**FBXO4 (F-box only protein 4), Homo sapiens [Q9UKT5]**

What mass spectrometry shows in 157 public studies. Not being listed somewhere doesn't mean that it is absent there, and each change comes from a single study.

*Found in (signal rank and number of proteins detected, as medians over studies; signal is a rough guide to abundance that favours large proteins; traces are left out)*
synovial membrane [#2100 of 7000 (1 study)]
blood [#1500 of 3400 (1 study)]
MFM223 and MDA-MB-231 cells [#2700 of 6900 (1 study)]
LX-2 cells [#2900 of 7300 (2 studies, 2700 to 3200)]
SUM159PT cells [#2800 of 6000 (2 studies, 2700 to 2900)]
AML cells [#2900 of 6200 (2 studies, 2700 to 3100)]
THP-1 cells (Homo sapiens with Semliki Forest virus) [#2600 of 4900 (1 study)]
T47D cells [#2700 of 5200 (2 studies, 2500 to 2900)]
A375 cells [#3300 of 8000 (2 studies, 1800 to 4900)]
HPAC cells [#3000 of 6100 (1 study)]
THP-1 cells [#2900 of 5900 (7 studies, 2200 to 3700)]
SNU-C5 cells (Homo sapiens with Escherichia coli) [#3800 of 9100 (1 study)]
THP-1 macrophages (Homo sapiens with Vaccinia virus) [#3400 of 7200 (1 study)]
SNU-C5 cells [#3700 of 8000 (1 study)]
MCF7 cells [#3400 of 6900 (6 studies, 1600 to 5200)]
jejunal enteroids [#3400 of 6700 (1 study)]
mammary epithelial and breast cancer cell lines [#2700 of 4300 (1 study)]
mobilized peripheral blood CD34+ cells [#3900 of 8300 (1 study)]
THP-1 macrophages [#3400 of 6300 (2 studies, 3300 to 3400)]
bone marrow plasma cells [#3300 of 5900 (1 study)]
peripheral blood mononuclear cells [#3400 of 5900 (3 studies, 3400 to 3900)]
BT-20 cells [#3400 of 6000 (2 studies, 2500 to 4300)]
OCI-AML3 cells [#3400 of 6000 (1 study)]
HL-60 cells [#3400 of 5900 (1 study)]
BT-474 cells [#3400 of 5800 (4 studies, 2700 to 4700)]
exocrine pancreas [#3400 of 5800 (2 studies, 3100 to 3700)]
leukemic stem/progenitor cells [#4100 of 7800 (1 study)]
CD4+CCR6+ T cells [#3400 of 5000 (1 study)]
MIA PaCa-2 cells [#4000 of 6500 (2 studies, 3900 to 4000)]
HT-29 cells [#4800 of 9400 (2 studies, 4700 to 4800)]
neutrophils [#3500 of 5000 (1 study)]
KURAMOCHI cells [#3500 of 5100 (1 study)]
UM-UC-3 cells [#3600 of 5200 (1 study)]
HEK293T cells [#4500 of 8100 (6 studies, 3000 to 6600)]
MV4-11 cells [#4200 of 7000 (4 studies, 3700 to 5700)]
K029A cells [#4100 of 6600 (1 study)]
H441 cells [#4400 of 7700 (2 studies, 3800 to 5100)]
TEX cells [#4100 of 6800 (1 study)]
K562 cells [#4200 of 7100 (13 studies, middle half 3500 to 4600)]
Huh7 cells [#4600 of 8200 (3 studies, 3200 to 5600)]
endothelial colony forming cells [#4600 of 8300 (1 study)]
OCI-Ly1 cells [#4500 of 7900 (1 study)]
Flp-In 293 cells [#4500 of 7700 (1 study)]
liver [#4000 of 6200 (2 studies, 3600 to 4500)]
LNCaP cells [#4500 of 7700 (2 studies, 3800 to 5200)]
HT-1080 cells [#4600 of 8200 (1 study)]
HEK293 cells [#4800 of 8900 (4 studies, 4500 to 6200)]
Ewing sarcoma xenograft tumors (Homo sapiens with Mus musculus) [#3800 of 5600 (1 study)]
GAMG cells [#4200 of 6600 (1 study)]
MM.1S cells [#4300 of 7100 (2 studies, 3700 to 5000)]
LNCaP AI cells [#4300 of 6700 (1 study)]
OCI-AML2 cells [#4100 of 6100 (1 study)]
lymphoma cell lines [#5000 of 9100 (1 study)]
H1299 cells [#4600 of 7500 (2 studies, 4200 to 4900)]
iPSC-derived retinal pigment epithelium [#4600 of 7600 (1 study)]
HCT-15 cells [#4000 of 5900 (2 studies, 3700 to 4300)]
HMy2.C1R cells [#4700 of 7700 (1 study)]
BT-549 cells [#4200 of 6100 (2 studies, 3300 to 5100)]
LS180 cells [#5600 of 11000 (1 study)]
JJN-3 cells [#5000 of 8400 (1 study)]
DLD-1 cells [#5200 of 9300 (2 studies, 4500 to 5900)]
breast [#4700 of 7300 (1 study)]
OECM-1 cells [#4500 of 6700 (1 study)]
SW620 cells [#4700 of 7300 (2 studies, 4500 to 5000)]
patient-derived tumoroids [#4500 of 6600 (1 study)]
mesenchymal stem cells [#4400 of 6300 (1 study)]
placenta barrier model [#4600 of 7000 (1 study)]
Jurkat cells [#4700 of 7200 (6 studies, 1200 to 5600)]
MCF10A cells [#4700 of 7200 (3 studies, 3400 to 5700)]
SH-SY5Y cells [#5100 of 8400 (1 study)]
HEK293 Flp-In cells [#5200 of 8400 (1 study)]
A549 cells [#5100 of 8100 (6 studies, 4100 to 6500)]
SW1463 cells [#5200 of 8600 (1 study)]
PSN1 cells [#5300 of 8900 (1 study)]
glioblastoma cells [#5400 of 8700 (2 studies, 5000 to 5800)]
HepG2 cells [#5300 of 8200 (3 studies, 4700 to 6500)]
QBI-293 cells [#4900 of 7000 (1 study)]
articular chondrocytes [#5000 of 7200 (1 study)]
A-498 cells [#5000 of 7400 (1 study)]
lung [#5800 of 9800 (2 studies, 4900 to 6700)]
U937 cells [#5000 of 7300 (1 study)]
NCI-H660 cells [#5800 of 9500 (1 study)]
1321N1 cells [#6400 of 11000 (1 study)]
PC-3 cells [#5900 of 9000 (1 study)]
LP-1 cells [#5600 of 8100 (1 study)]
IMR-90 cells [#5700 of 8500 (1 study)]
SW480 cells [#5900 of 8500 (1 study)]
iPSC-derived macrophages [#6200 of 9100 (1 study)]
MDA-MB-468 cells [#6800 of 11000 (1 study)]
prostate cancer cells [#6500 of 9600 (1 study)]
colorectal tumor [#6800 of 10000 (1 study)]
SK-MEL-28 cells [#7300 of 11000 (1 study)]

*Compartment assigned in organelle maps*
cytosol [A549 cells]

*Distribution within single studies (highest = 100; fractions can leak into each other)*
MDA-MB-157 cells 100, T47D cells 94, BT-20 cells 75, HCC1419 cells 68, down to SUM149PT cells 35
MDA-MB-453 cells 100, HCC1937 cells 78, HCC2157 cells 77, HCC1599 cells 58, down to MDA-MB-231 cells 39
SNU-387 cells 100, HuH-1 cells 85, HLF cells 66, HLE cells 62, down to Huh7 cells 14
HPAC cells 100, MIA PaCa-2 cells 45, AsPC-1 cells 22, PANC-1 cells 17, down to SW1990 cells 6
SNU-387 cells 100, HuH-1 cells 87, HLF cells 67, HLE cells 63, down to PH5CH-LTm cells 8
NOMO-1 cells 100, MOLM-16 cells 93, K562 cells 34

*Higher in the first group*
22Rv1 prostate cancer cells vs benign RWPE-1 cells, both in MEM [human 22Rv1 prostate cancer cells vs human RWPE-1 benign prostate epithelial cells]: 3x (n=3)
embryoid body differentiation vs undifferentiated stem cells [embryoid bodies differentiated from human H9 embryonic stem cells vs human H9 embryonic stem cells]: 1.5x (n=3)
embryoid body differentiation vs undifferentiated stem cells [embryoid bodies differentiated from human HS980 embryonic stem cells vs human HS980 embryonic stem cells]: 1.4x (n=3)
doxycycline-induced SPG7 E409Q vs uninduced (DMSO) [human HEK cells with inducible His-tagged SPG7]: 1.6x (n=5)
day 1 vs day 0 of neuronal differentiation [H9 human embryonic stem cells differentiating into induced neurons by NGN2 induction]: 1.4x (n=2)
day 2 vs day 0 of neuronal differentiation [H9 human embryonic stem cells differentiating into induced neurons by NGN2 induction]: 2.3x (n=2)
day 4 vs day 0 of neuronal differentiation [H9 human embryonic stem cells differentiating into induced neurons by NGN2 induction]: 3.8x (n=2)
day 6 vs day 0 of neuronal differentiation [H9 human embryonic stem cells differentiating into induced neurons by NGN2 induction]: 5.1x (n=2); this study has 3 more such comparisons
day 17 of differentiation vs day 0 [human induced pluripotent stem cells differentiated into keratinocytes in culture]: quantified only in Day 17 (n=5)
LNCaP prostate cancer cells vs benign RWPE-1 cells, both in MEM [human LNCaP prostate cancer cells vs human RWPE-1 benign prostate epithelial cells]: 5.7x (n=3)
long-term estrogen-deprived (LTED) vs parental, both serum-starved and unstimulated [human MCF7 breast cancer cells]: 2x (n=3)
long-term estrogen-deprived (LTED) cells in their own estrogen-free medium vs parental cells in normal medium [human MCF7 breast cancer cells]: 2.5x (n=3)
tamoxifen-resistant (TAMR) cells with 4-hydroxytamoxifen vs parental cells in normal medium [human MCF7 breast cancer cells]: 1.7x (n=3)
long-term estrogen deprivation vs parental regular medium [human MCF7 breast cancer cells]: 2.9x (n=3)
PC3 prostate cancer cells vs benign RWPE-1 cells, both in MEM [human PC3 prostate cancer cells vs human RWPE-1 benign prostate epithelial cells]: 2.3x (n=3)
ZNF217 knockout vs wild type [human RC-K8 lymphoma cell clones]: 1.5x (n=4)
SW620 vs SW480 cells [human SW620 colorectal adenocarcinoma cells vs human SW480 colorectal adenocarcinoma cells]: 1.6x (n=3)

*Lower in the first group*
triple-negative breast tumor vs matched adjacent non-tumor tissue [surgically resected breast tissue from patients with triple-negative breast cancer]: 1.7x (n=9)
covalent PIN1 inhibitor CL71 vs DMSO [cultured human cells]: 1.4x (n=2)
CB039 (24 h) vs DMSO [human HCT-116 colon cancer cells]: 1.5x (n=4)
MLN4924 (2 µM, 24 h) vs DMSO [human HEK293T cells]: 1.6x (n=3)
TIMMDC1 knockout vs wild type [human HEK293T cells]: 1.7x (n=3)
MG132 (from 2 h after infection) vs no MG132, in vaccinia virus infection at 12 h [human HFFF-TERT fibroblasts]: 1.3x (n=3)
MERS-CoV infection (24 h) vs mock [human Huh7 hepatoma cells]: 1.3x (n=3)
Inflachromene (5 days) vs untreated [proliferative early-passage human IMR90 lung fibroblasts]: 1.6x (n=3)
iPSC 201B7 vs parental dermal fibroblasts [human induced pluripotent stem cells 201B7 vs human dermal fibroblasts HDF1388 in culture]: quantified only in Fibroblasts (n=3)
H1N1 (MOI 5, 5 days) vs mock infection [human iPSC-derived (KOLF2.1J) neurons differentiated for 21 days]: 1.9x (n=3)
apical-out suspension culture vs Matrigel culture, both in differentiation medium for 6 days [human jejunal enteroids derived from adult stem cells]: 1.8x (n=4)
erdafitinib-resistant vs parental [human JMSU1 bladder cancer cells]: 2.5x (n=3)
CDS2 knockout vs control sgRNA [human K562 leukemia cells]: 1.6x (n=4)
10 nM R1881 vs ethanol vehicle [human LNCaP cells grown in charcoal-stripped serum medium]: 1.7x (n=3)
doxycycline-induced expanded PABPN1 (Ala16) vs vehicle [cytosolic fraction of human MB135 myoblasts with inducible PABPN1 Ala16]: 3.2x (n=3)
WEHI-092 (10 µM, 24 h) vs DMSO [human MiaPaCa-2 pancreatic cancer cells]: 1.6x (n=5)
100 nM crenolanib vs DMSO control [human MOLM-14 acute myeloid leukemia cells]: 1.3x (n=3)
PRLX-93936 (500 nM, 10 h) vs DMSO [human PANC-1 pancreatic cancer cells]: 1.6x (n=3)
RMC-7977 (168 h) vs DMSO [human PANC-1 pancreatic cancer cells]: 1.6x (n=3)
5 uM brequinar (24 h) vs DMSO [human PaTu-8988T pancreatic cancer cells]: 1.4x (n=3)
JNJ-64619178 plus indisulam (96 h) vs DMSO [human PSN1 pancreatic cancer cells]: 1.7x (n=8)
differentiated vs undifferentiated, wild type [human SH-SY5Y neuroblastoma cells]: 2.7x (n=3)
differentiation for 10 days vs undifferentiated, wild type [human SH-SY5Y neuroblastoma cells]: 1.9x (n=3)
acidic pH 6.4 vs pH 7.4, both in hypoxia [human SW1222 colorectal cancer cells]: 1.6x (n=3)
PMA-differentiated M0 macrophages vs undifferentiated THP-1 monocytes [PMA-differentiated human THP-1 macrophages vs human THP-1 cells]: 1.9x (n=3)

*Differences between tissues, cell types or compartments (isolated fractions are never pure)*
nucleus vs cytosol, resting cells [Homo sapiens CD4+ T cells]: 6.1x lower (n=3)
membrane/organelle fraction vs cytosol, resting cells [Homo sapiens CD4+ T cells]: 3.2x lower (n=3)
HepG2 cells vs PH5CH hepatocytes [Homo sapiens]: 2.3x lower (n=3)
islets vs exocrine tissue, non-pregnant [Homo sapiens]: 1.5x lower (n=6)

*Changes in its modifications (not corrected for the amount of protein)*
S12 phosphorylation (Q9UKT5): DYRK1B-SFB overexpression (doxycycline, 36 h) vs DYRK1B control line [human RPE1 epithelial cells]: 1.6x higher (n=2)
S12 phosphorylation (Q9UKT5): 2 µM rosiglitazone vs solvent control [differentiated human SGBS adipocytes at day 12]: 15x higher (n=4)
S48 phosphorylation (Q9UKT5): CRP-XL (10 µg/ml, 5 min) vs resting [washed blood platelets from healthy adult volunteers]: 1.6x higher (n=5)
S48 phosphorylation (Q9UKT5): 10% serum (10 min) vs untreated [human ML-1 cells]: 67x higher (n=4)
T10 phosphorylation (Q9UKT5): ionizing irradiation vs not irradiated, RICTOR knockdown [human ACHN kidney cancer cells with RICTOR shRNA]: 15x lower (n=4)